**Homo sapiens SLC25A1 (Tricarboxylate transport protein, mitochondrial) (entries 1 to 275 of 1100)**

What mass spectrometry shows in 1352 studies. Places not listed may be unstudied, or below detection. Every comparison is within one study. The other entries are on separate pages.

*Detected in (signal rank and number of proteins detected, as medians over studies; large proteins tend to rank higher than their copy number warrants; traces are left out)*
intestinal organoid monolayers (Homo sapiens with microbial community)	#160 of 6300 (1 study)
induced hepatocytes	#180 of 5900 (1 study)
MDA-MB-415 cells	#160 of 4000 (1 study)
jejunal enteroids	#240 of 6700 (1 study)
jejunal enterocytes	#240 of 6200 (1 study)
CD4+ CAR-T cells	#220 of 5100 (1 study)
metastatic tumor	#160 of 2100 (1 study)
CaOV3 cells	#270 of 5000 (1 study)
adipocytes	#250 of 3700 (2 studies, 100 to 390)
prostate cancer organoids	#340 of 7100 (1 study)
kidney cortex	#300 of 4600 (2 studies, 270 to 330)
limbal epithelial stem cells	#280 of 4100 (1 study)
bile duct	#300 of 4600 (1 study)
VCaP cells	#360 of 6300 (2 studies, 280 to 440)
hepatocytes	#270 of 3500 (7 studies, 200 to 460)
brown adipocytes	#250 of 3100 (1 study)
hepatic stellate cells	#370 of 6400 (1 study)
liver spheroids	#280 of 3700 (2 studies, 260 to 300)
glioma stem cells	#390 of 7000 (3 studies, 360 to 1100)
temporal artery	#300 of 4200 (1 study)
iPSC-derived cardioids	#320 of 4600 (1 study)
iPSC-derived astrocytes	#400 of 6800 (4 studies, 130 to 1300)
adrenal gland	#390 of 6300 (3 studies, 180 to 610)
glioblastoma stem cells	#270 of 2900 (2 studies, 250 to 280)
differentiated neurons	#280 of 3200 (1 study)
enteroids	#400 of 6300 (1 study)
skin tumor	#420 of 6500 (1 study)
CD8+ CAR-T cells	#420 of 6400 (1 study)
HepaRG cells	#250 of 2200 (3 studies, 200 to 340)
N/TERT-1 keratinocytes	#440 of 6900 (1 study)
THP-1 cells (Homo sapiens with Semliki Forest virus)	#380 of 4900 (1 study)
Hep3B2.1-7 cells	#440 of 6600 (1 study)
OMM2.3 cells	#320 of 3300 (1 study)
2-cell embryo	#430 of 6100 (1 study)
primary hepatocytes	#400 of 4900 (3 studies, 380 to 420)
jejunal mucosa	#460 of 6400 (1 study)
LGG275 astrocytoma cells	#420 of 5300 (1 study)
IMR-90 cells	#510 of 7500 (1 study)
SK-HEP-1 cells	#360 of 3600 (1 study)
gastric tumor tissue	#230 of 1500 (1 study)
chorionic villi	#240 of 1500 (1 study)
hepatocyte spheroids	#350 of 3200 (3 studies, 260 to 580)
patient-derived tumoroids	#520 of 6600 (1 study)
RERF-LC-KJ cells	#370 of 3300 (1 study)
H1944 cells	#330 of 2700 (1 study)
germinal vesicle oocytes	#500 of 6000 (1 study)
pericytes	#540 of 6500 (1 study)
double-positive cells	#500 of 5800 (1 study)
neurons	#510 of 5800 (1 study)
liver sinusoidal endothelial cells	#560 of 6800 (1 study)
neuroepithelial stem cells	#380 of 3200 (1 study)
nasal epithelium ALI culture (Homo sapiens with Severe acute respiratory syndrome coronavirus 2)	#450 of 4300 (1 study)
OV231 cells	#590 of 7200 (1 study)
thoracic aorta	#570 of 6800 (1 study)
neural stem cells	#640 of 8400 (2 studies, 500 to 780)
pheochromocytoma cells	#430 of 3600 (1 study)
liver	#490 of 4700 (21 studies, middle half 270 to 590)
Flp-In T-REx 293 cells	#660 of 8300 (1 study)
gingival epithelial cells	#240 of 1100 (1 study)
liver microtissues	#260 of 1300 (1 study)
visceral adipose tissue	#350 of 2300 (3 studies, 310 to 820)
nasal epithelium ALI culture	#480 of 4300 (1 study)
Huh7 cells	#620 of 7000 (12 studies, middle half 360 to 870)
valve interstitial cells	#650 of 7600 (1 study)
LX-2 cells	#640 of 7300 (2 studies, 460 to 830)
diffuse intrinsic pontine glioma cells	#390 of 2600 (1 study)
paraganglioma	#450 of 3500 (1 study)
cultured adipocytes	#600 of 6000 (1 study)
anterior lens capsule	#570 of 5500 (1 study)
1411H cells	#360 of 2100 (1 study)
occipital artery	#500 of 4200 (1 study)
prostate tumor orthograft (Homo sapiens with Mus musculus)	#420 of 3000 (1 study)
seminal vesicle	#340 of 1800 (1 study)
articular chondrocytes	#670 of 7200 (1 study)
T2 cells	#540 of 4700 (1 study)
KM12C cells	#650 of 6800 (1 study)
CuFi-5 cells	#480 of 3700 (1 study)
HEK293 Flp-In cells	#730 of 8400 (1 study)
K562 cells	#610 of 5900 (24 studies, middle half 460 to 1000)
blastocyst	#610 of 5800 (1 study)
skin organoid epidermis	#670 of 7100 (1 study)
HEK293T cells (Homo sapiens with Severe acute respiratory syndrome coronavirus 2)	#580 of 5200 (1 study)
differentiated neural progenitor cells	#620 of 5900 (1 study)
Calu-3 cells	#710 of 7400 (2 studies, 340 to 1100)
Merkel cell carcinoma xenograft tumor (Homo sapiens with Mus musculus)	#850 of 11000 (1 study)
iPSC-derived midbrain dopaminergic neurons	#680 of 6800 (2 studies, 440 to 910)
C3A cells	#480 of 3400 (1 study)
amniotic fluid cells	#430 of 2700 (1 study)
LS180 cells	#870 of 11000 (1 study)
BT-474 cells	#740 of 7700 (2 studies, 540 to 930)
HepG2 cells	#640 of 5800 (21 studies, middle half 410 to 860)
iPSC-derived cardiac cells	#710 of 6800 (1 study)
intestinal epithelial cell monolayers	#640 of 5500 (1 study)
prostate cancer cells	#730 of 7100 (3 studies, 660 to 790)
craniopharyngioma	#520 of 3600 (1 study)
subcutaneous adipose tissue	#490 of 3100 (4 studies, 230 to 930)
cortical organoids	#620 of 4900 (4 studies, 370 to 1600)
pancreatic islets	#600 of 4700 (3 studies, 480 to 2200)
Kasumi-1 cells	#640 of 5200 (2 studies, 570 to 710)
pancreatic duct-like organoids	#640 of 5200 (2 studies, 340 to 940)
THP-1 macrophages	#620 of 4800 (9 studies, middle half 500 to 830)
hESC-derived organoids	#760 of 7200 (1 study)
A431 cells	#810 of 7900 (3 studies, 720 to 1400)
Calu-3 cells (Homo sapiens with Severe acute respiratory syndrome coronavirus 2)	#780 of 7400 (4 studies, 400 to 1400)
pancreatic β-like cell spheroids	#450 of 2400 (1 study)
brain organoids (Homo sapiens with Oropouche virus)	#670 of 5200 (1 study)
colon organoids	#540 of 3300 (3 studies, 490 to 1300)
3D bone model	#540 of 3300 (1 study)
MFM223 and MDA-MB-231 cells	#780 of 6900 (1 study)
colorectal cancer organoids	#640 of 4600 (4 studies, 360 to 1800)
iPSC-derived endothelial cells	#770 of 6700 (1 study)
NCI-H2030 cells	#710 of 5600 (2 studies, 600 to 810)
SW1990 cells	#790 of 7000 (1 study)
22Rv1 cells	#680 of 5100 (9 studies, middle half 610 to 980)
placental villi (Homo sapiens with Zika virus)	#540 of 3200 (1 study)
SaOS-2 cells	#700 of 5400 (2 studies, 690 to 710)
transplanted colon organoids	#660 of 4700 (1 study)
granulosa cells	#610 of 4000 (4 studies, 520 to 1100)
kidney tubules	#680 of 5000 (1 study)
T24 cells	#740 of 5700 (3 studies, 510 to 1400)
bone marrow-derived mesenchymal stromal cells	#250 of 650 (1 study)
hTERT-BJ-5ta fibroblasts	#480 of 2300 (1 study)
proximal tubular epithelial cells	#790 of 6400 (1 study)
BxPC-3 cells	#580 of 3400 (2 studies, 570 to 580)
rectal cancer	#630 of 4000 (1 study)
ML-2 cells	#760 of 5800 (1 study)
LNCaP cells	#710 of 5000 (8 studies, middle half 530 to 790)
podocytes	#520 of 2700 (2 studies, 490 to 550)
pelvis bone marrow	#750 of 5500 (1 study)
colon goblet cells	#830 of 6800 (1 study)
Huh7 xenograft tumor (Homo sapiens with Mus musculus)	#670 of 4400 (1 study)
IGROV1 cells	#730 of 5200 (1 study)
ME-1 cells	#770 of 5800 (1 study)
exocrine pancreas	#780 of 5800 (2 studies, 760 to 800)
OE19 cells	#580 of 3200 (1 study)
HepAD38 cells	#680 of 4400 (1 study)
Huh7 cells (Homo sapiens with SARS coronavirus)	#820 of 6500 (1 study)
Huh7 cells (Homo sapiens with MERS coronavirus)	#860 of 6900 (1 study)
MV4-11 cells	#830 of 6300 (6 studies, 380 to 1900)
pluripotent stem cell-derived neurons	#660 of 4100 (1 study)
HGEK-16 gingival keratinocytes (Homo sapiens with Aggregatibacter actinomycetemcomitans)	#600 of 3300 (1 study)
OKF6/TERT1 cells	#670 of 4100 (1 study)
NUGC-4 cells	#500 of 2300 (1 study)
THP-1 cells	#700 of 4400 (20 studies, middle half 490 to 950)
telencephalic organoids	#800 of 5900 (1 study)
Caco-2 cells	#700 of 4500 (5 studies, 180 to 800)
Huh-7 Lunet cells	#540 of 2700 (1 study)
skin-derived mast cells	#670 of 4100 (1 study)
ACH-3P cells	#540 of 2600 (1 study)
olfactory bulb	#610 of 3300 (1 study)
dermal fibroblasts	#790 of 5700 (9 studies, middle half 720 to 1500)
SK-BR-3 cells	#790 of 5600 (3 studies, 580 to 2000)
pericytes (Homo sapiens with Human immunodeficiency virus 1 with Severe acute respiratory syndrome coronavirus 2)	#860 of 6500 (1 study)
liver metastasis	#890 of 7000 (1 study)
keratinocytes	#680 of 4100 (6 studies, 520 to 1100)
oocytes	#470 of 1900 (1 study)
head and neck squamous cell carcinoma tumor	#1000 of 9200 (1 study)
placental villi	#610 of 3200 (1 study)
microglia	#910 of 7200 (1 study)
ovarian carcinoma	#710 of 4400 (1 study)
fibroblasts (Homo sapiens with Human betaherpesvirus 5)	#890 of 6900 (1 study)
OVCAR-3 cells	#920 of 7300 (3 studies, 450 to 1500)
pericytes (Homo sapiens with Severe acute respiratory syndrome coronavirus 2)	#870 of 6500 (1 study)
vertebra bone marrow	#800 of 5400 (1 study)
LNCaP AI cells	#890 of 6700 (1 study)
thyroid gland	#680 of 4000 (3 studies, 540 to 1400)
KM12SM cells	#890 of 6700 (1 study)
cytotrophoblast progenitor cells	#590 of 2900 (1 study)
PNT1A cells	#790 of 5300 (1 study)
pancreas	#740 of 4500 (5 studies, 610 to 1800)
bronchial epithelial cells	#740 of 4600 (2 studies, 640 to 850)
cultured cancer cells	#1000 of 8300 (1 study)
terminal ileum	#430 of 1500 (1 study)
organotypic epidermis	#900 of 6700 (1 study)
SK-OV-3 cells	#770 of 4800 (3 studies, 440 to 980)
DLD-1 cells	#830 of 5600 (6 studies, 670 to 1400)
iPSC-derived dopaminergic neurons	#1000 of 8800 (1 study)
blood outgrowth endothelial cells	#1000 of 8300 (1 study)
iPSC-derived neurons	#920 of 6800 (6 studies, 570 to 3600)
appendix	#500 of 2000 (1 study)
SK-MEL-2 cells	#910 of 6600 (1 study)
induced pluripotent stem cells	#940 of 7000 (20 studies, middle half 800 to 1500)
prostate tumor xenograft	#440 of 1500 (1 study)
MCF7 cells	#750 of 4400 (34 studies, middle half 560 to 1100)
HGEK-16 gingival keratinocytes (Homo sapiens with Aggregatibacter aphrophilus)	#660 of 3300 (1 study)
ovary	#690 of 3600 (2 studies, 570 to 810)
fibroblasts	#870 of 5700 (6 studies, 630 to 2600)
HT-29 cells	#980 of 7100 (6 studies, 34 to 2200)
iPSC-derived astrocytes (Homo sapiens with JC polyomavirus)	#1000 of 7600 (1 study)
H460 cells	#800 of 4800 (2 studies, 150 to 1400)
HGEK-16 gingival keratinocytes	#640 of 3100 (1 study)
cerebral organoids	#850 of 5400 (9 studies, middle half 710 to 1100)
D283 Med cells	#1100 of 9600 (1 study)
CD8+ T cell clones	#620 of 2800 (1 study)
epidermal keratinocytes	#670 of 3400 (2 studies, 450 to 900)
mature monocyte-derived dendritic cells (Homo sapiens with human herpesvirus 1)	#710 of 3800 (1 study)
hepatic progenitor cells	#680 of 3400 (1 study)
NCI-H1975 cells	#860 of 5500 (2 studies, 710 to 1000)
colon	#770 of 4300 (7 studies, 360 to 1100)
H1299 cells	#1000 of 7300 (3 studies, 380 to 2800)
bronchial epithelial cells (Homo sapiens with Severe acute respiratory syndrome-related coronavirus)	#860 of 5400 (1 study)
acute myeloid leukemia cells	#770 of 4300 (1 study)
skin mast cells	#630 of 2900 (1 study)
BJ fibroblasts	#590 of 2500 (1 study)
maternal-fetal contact region	#410 of 1200 (1 study)
induced neurons	#900 of 5900 (5 studies, 600 to 2300)
HMy2.C1R cells	#1000 of 7700 (1 study)
GAMG cells	#990 of 7000 (2 studies, 780 to 1200)
ovarian tumor	#1000 of 7300 (3 studies, 820 to 1500)
AC16 cells	#960 of 6500 (2 studies, 740 to 1200)
EGI-1 cells	#910 of 5800 (1 study)
gastric cancer cell lines	#1000 of 7500 (1 study)
HGEK-16 gingival keratinocytes (Homo sapiens with Aggregatibacter aphrophilus with Aggregatibacter actinomycetemcomitans)	#690 of 3300 (1 study)
T-REx-293 cells	#1000 of 7100 (2 studies, 700 to 1300)
tumor pericytes	#900 of 5600 (1 study)
mobilized peripheral blood CD34+ cells	#1100 of 8300 (1 study)
JHOC-5 cells	#1000 of 6900 (2 studies, 880 to 1100)
bronchial epithelial cells (Homo sapiens with Severe acute respiratory syndrome coronavirus 2)	#880 of 5400 (1 study)
kidney tubular epithelial cells	#1200 of 9200 (1 study)
liver endothelial cells	#1100 of 8400 (1 study)
MOLM-13 cells	#930 of 5800 (3 studies, 850 to 1100)
Ishikawa cells	#890 of 5400 (2 studies, 670 to 1100)
ascending colon	#580 of 2300 (1 study)
PEO1 cells	#980 of 6300 (1 study)
Caco-2 cells (Homo sapiens with Severe acute respiratory syndrome coronavirus 2)	#880 of 5100 (4 studies, 740 to 2100)
olfactory mucosa	#720 of 3300 (1 study)
cholangiocytes	#1100 of 7500 (1 study)
kidney endothelial cells	#1200 of 8500 (1 study)
UPMM2 cells	#680 of 3000 (1 study)
low-grade serous ovarian cancer cells	#730 of 3400 (1 study)
myospheres	#620 of 2500 (1 study)
trophectoderm-like cells	#1200 of 8600 (1 study)
MCF10A cells	#850 of 4500 (10 studies, middle half 770 to 1200)
SCC13 cells	#840 of 4400 (1 study)
lung endothelial cells	#1200 of 8500 (1 study)
endothelial colony forming cells	#1200 of 8300 (1 study)
HFE145 cells	#630 of 2400 (1 study)
hCMEC/D3 cells	#950 of 5500 (2 studies, 710 to 1200)
293T cells (Homo sapiens with Severe acute respiratory syndrome coronavirus 2)	#1100 of 7600 (1 study)
B cells	#860 of 4400 (2 studies, 700 to 1000)
H441 cells	#1100 of 7600 (3 studies, 890 to 1500)
HSMM-C3 cells	#830 of 4100 (1 study)
CD4+ T cells	#1100 of 7700 (3 studies, 430 to 1700)
BLM cells	#1100 of 7700 (1 study)
MCF7 and T47D cells	#1100 of 7400 (1 study)
TT cells	#1200 of 8100 (1 study)
olfactory neuroepithelial cells	#700 of 2900 (1 study)
monocyte-derived mature dendritic cells (Homo sapiens with Human alphaherpesvirus 1)	#820 of 3900 (1 study)
JeKo-1 cells	#980 of 5500 (1 study)
AML blasts	#1000 of 5800 (2 studies, 700 to 1300)
neural progenitor cells	#1100 of 6500 (4 studies, 540 to 1100)
colorectal adenoma	#950 of 5200 (2 studies, 710 to 1200)
iPSC-derived myoblasts	#1000 of 5700 (1 study)
hippocampal graft (Homo sapiens with Mus musculus)	#1200 of 7600 (1 study)
peripheral blood leukemia cells	#1000 of 5600 (3 studies, 920 to 1000)
UPMM3 cells	#760 of 3200 (1 study)
OECM-1 cells	#1100 of 6700 (1 study)
NIH:OVCAR-3 cells	#940 of 4900 (1 study)
OVSAHO cells	#950 of 5000 (1 study)
nasal mucosa	#850 of 4000 (1 study)
kidney	#740 of 3000 (9 studies, middle half 510 to 900)
Expi293F cells	#790 of 3400 (1 study)
peripheral blood AML blasts	#1000 of 5500 (1 study)
chronic lymphocytic leukemia cells	#820 of 3600 (2 studies, 610 to 1000)
HEK293 cells	#1100 of 5900 (48 studies, middle half 750 to 1300)
leukemic stem/progenitor cells	#1200 of 7800 (1 study)
BEAS-2B cells	#980 of 5100 (2 studies, 780 to 1200)
macrophages	#820 of 3600 (2 studies, 780 to 860)
endometrial organoids	#440 of 1100 (1 study)
pancreatic cancer cells	#1100 of 6300 (3 studies, 680 to 2200)
HFF-1 cells (Homo sapiens with Human betaherpesvirus 5)	#980 of 5100 (1 study)
hepatocyte-like cells	#790 of 3300 (1 study)
SKOV3-IP1 cells	#1100 of 6300 (1 study)
monocyte-derived mature dendritic cells (Homo sapiens with Human alphaherpesvirus 2)	#860 of 3900 (1 study)
cardiac endothelial cells	#1300 of 8400 (1 study)